**EIF4EBP3 (Eukaryotic translation initiation factor 4E-binding protein 3) in Homo sapiens [O60516]**

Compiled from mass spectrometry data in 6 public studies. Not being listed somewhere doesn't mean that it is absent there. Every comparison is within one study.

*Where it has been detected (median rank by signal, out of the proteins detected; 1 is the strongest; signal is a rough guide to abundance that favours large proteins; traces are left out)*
• iPSC-derived retinal pigment epithelium | rank 5000 of 7600 (1 study)

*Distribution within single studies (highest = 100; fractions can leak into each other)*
• HCC1569 cells 100, HCC70 cells 64, HCC1187 cells 63, BT-549 cells 42, down to MCF7 cells 23
• COG-LL-394h cells 100, NALL-1 cells 99, MOLT-14 cells 90, TMD5 cells 67, down to COG-LL-332h cells 8

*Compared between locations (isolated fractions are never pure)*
• nucleus vs cytosol, resting cells — Homo sapiens CD4+ T cells — 4.1× lower (n=3)
• membrane/organelle fraction vs cytosol, resting cells — Homo sapiens CD4+ T cells — 3.6× lower (n=3)

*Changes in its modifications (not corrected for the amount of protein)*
• T32 phosphorylation (O60516): cisplatin for 24 h vs untreated, V5 control cells — human OVCAR5 ovarian cancer cells — quantified only in V5 cisplatin 24h (n=4)
• T56 phosphorylation (O60516): 10% serum (10 min) vs untreated — human cardiac myocytes (HCM) in culture — 5× lower (n=4)
• T56 phosphorylation (O60516): additional 10% serum (10 min) vs untreated — human SU-DHL-4 cells — 2.6× higher (n=4)